Homo sapiens RBFOX1 RNA binding protein fox-1 homolog 1

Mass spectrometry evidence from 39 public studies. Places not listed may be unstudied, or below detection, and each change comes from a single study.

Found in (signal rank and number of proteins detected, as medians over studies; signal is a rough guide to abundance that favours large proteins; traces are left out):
* temporal cortex | no. 510 of 5300 (1 study)
* cortical plate | no. 560 of 2600 (1 study)
* differentiated SH-SY5Y cells | no. 660 of 1300 (1 study)
* MO3.13 cells | no. 1600 of 3200 (1 study)
* parietal cortex | no. 1700 of 3700 (1 study)
* MD55A3 cells | no. 2700 of 7700 (1 study)
* cortical organoids | no. 2300 of 5500 (2 studies, 1400 to 3300)
* ACH-3P cells | no. 1700 of 2600 (1 study)
* motor cortex | no. 2000 of 3000 (1 study)
* dentate gyrus | no. 2500 of 4900 (1 study)
* occipital cortex | no. 2300 of 3800 (1 study)
* SCC61 cells | no. 2200 of 3300 (1 study)
* SK-N-SH cells (Homo sapiens with Severe acute respiratory syndrome coronavirus 2) | no. 2600 of 4600 (1 study)
* brain | no. 2400 of 3800 (1 study)
* dermal lymphatic endothelial cells | no. 2700 of 4600 (1 study)
* MDA-MB-415 cells | no. 2600 of 4000 (1 study)
* OKF6/TERT1 cells | no. 2600 of 4100 (1 study)
* temporal lobe | no. 2500 of 3800 (1 study)
* prefrontal cortex | no. 3900 of 8500 (1 study)
* bladder cancer cell lines | no. 3000 of 4900 (1 study)
* MKL-1 cells (Homo sapiens with Merkel cell polyomavirus) | no. 2700 of 3900 (1 study)
* Hep3B2.1-7 cells | no. 3700 of 6600 (1 study)
* right atrium | no. 3300 of 5200 (1 study)
* hippocampus | no. 3300 of 5000 (2 studies, 3200 to 3400)
* HPNE cells | no. 3300 of 4900 (1 study)
* THP-1 macrophages | no. 3600 of 5500 (1 study)
* HCT116 cells | no. 4300 of 7400 (1 study)
* CA1 region of hippocampus | no. 3600 of 5300 (1 study)
* synovial membrane | no. 4200 of 7000 (1 study)
* A549 cells | no. 4600 of 7900 (1 study)
* placenta barrier model | no. 4300 of 7000 (1 study)
* SNU-423 cells | no. 4200 of 6600 (1 study)
* A673 cells | no. 4100 of 6300 (1 study)
* Merkel cell carcinoma xenograft tumor (Homo sapiens with Mus musculus) | no. 5600 of 11000 (1 study)
* medulloblastoma | no. 5000 of 8200 (1 study)
* medulloblastoma tumor | no. 5100 of 8300 (1 study)

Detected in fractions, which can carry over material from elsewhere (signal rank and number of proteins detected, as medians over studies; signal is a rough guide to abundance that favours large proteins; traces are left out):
* frontal cortex, sarkosyl-insoluble fraction | no. 250 of 2100 (1 study)
* cerebral cortex, sarkosyl-insoluble fraction | no. 380 of 1800 (1 study)
* fetal cortex cerebroids, soluble ECM fraction | no. 810 of 2800 (1 study)

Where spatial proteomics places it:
* endoplasmic reticulum (UniProt gives nucleus and cytoplasm) | iNeurons

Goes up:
* human KOLF2.1J iPSCs differentiated into neurons in culture | day 3 of neuronal differentiation vs undifferentiated iPSCs | 1.9-fold (n=5)
* human KOLF2.1J iPSCs differentiated into neurons in culture | day 7 of neuronal differentiation vs undifferentiated iPSCs | 2.4-fold (n=5)
* human SW620 colorectal adenocarcinoma cells vs human SW480 colorectal adenocarcinoma cells | SW620 vs SW480 cells | 1.3-fold (n=3)
* human WaGa Merkel cell carcinoma cells | TA shRNA knockdown vs wild type (10 days) | 1.6-fold (n=3)

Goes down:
* human iPSC-derived (KOLF2.1J) neurons differentiated for 21 days | H1N1 (MOI 5, 48 h) vs mock infection | 2-fold (n=3)
* human iPSC-derived (KOLF2.1J) neurons differentiated for 21 days | HSV-1 (MOI 1, 5 days) vs mock infection | 3.8-fold (n=3)

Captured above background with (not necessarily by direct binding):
* streptavidin bead pull-downs from lysates of differentiated human KM571 muscle cells | 2'MOE phosphorothioate SSO pull-down vs beads alone | quantified only in 2'MOE SSO (n=3)
* streptavidin bead pull-downs from lysates of differentiated human KM571 muscle cells | tcDNA TSB-C1 pull-down vs beads alone | quantified only in tcDNA TSB-C1 (n=3)

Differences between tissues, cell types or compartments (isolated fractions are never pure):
* microdissected layers of human developing neocortex | cortical plate vs ventricular zone | 11-fold higher (n=4, technical repeats)